## Btd (Biotinidase) in Rattus norvegicus

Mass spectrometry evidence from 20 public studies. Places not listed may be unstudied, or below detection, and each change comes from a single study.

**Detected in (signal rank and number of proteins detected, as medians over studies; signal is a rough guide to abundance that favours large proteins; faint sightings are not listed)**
• urine: no. 280 of 1900 (1 study)
• cerebrospinal fluid: no. 180 of 730 (2 studies, 140 to 220)
• R28 cells: no. 1100 of 4200 (1 study)
• kidney: no. 1600 of 5100 (5 studies, 1500 to 2700)
• Sertoli cells: no. 1600 of 4400 (1 study)
• kidney tubules: no. 2600 of 5900 (1 study)
• glomerulus: no. 2800 of 6200 (1 study)
• spinal cord: no. 3200 of 6000 (2 studies, 2900 to 3400)
• testis: no. 3100 of 5600 (1 study)
• submandibular gland: no. 2800 of 4700 (1 study)
• neurointermediate lobe of pituitary: no. 3400 of 6800 (1 study)
• lung: no. 3800 of 7600 (2 studies, 2800 to 4800)
• trigeminal ganglion: no. 3100 of 4800 (1 study)
• bone marrow mesenchymal stromal cells: no. 4700 of 7300 (1 study)

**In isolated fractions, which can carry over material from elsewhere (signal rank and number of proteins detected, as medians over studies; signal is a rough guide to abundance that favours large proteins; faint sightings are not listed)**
• cultured neuronal cells, culture medium: no. 680 of 2900 (1 study)

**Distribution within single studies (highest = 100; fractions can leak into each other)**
• kidney 100, lung 36, testis 32

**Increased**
• secreted proteins in the culture medium of rat PC12 cells | VAMP7 knockout vs wild type | 5.1-fold (n=3)
• spinal cord of adult Sprague-Dawley rats | cryoapplication spinal cord injury site vs intact (15 h) | 2.2-fold (n=2)

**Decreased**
• liver of adult female Wistar rats | pregnancy (day 18 of gestation) vs non-pregnant | 1.7-fold (n=7)

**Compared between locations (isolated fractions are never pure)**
• Rattus norvegicus | kidney vs lung | 3-fold higher (n=8, technical repeats)
• Rattus norvegicus | lung vs kidney | 3-fold lower (n=4)
• Rattus norvegicus | testis vs kidney | 3-fold lower (n=4)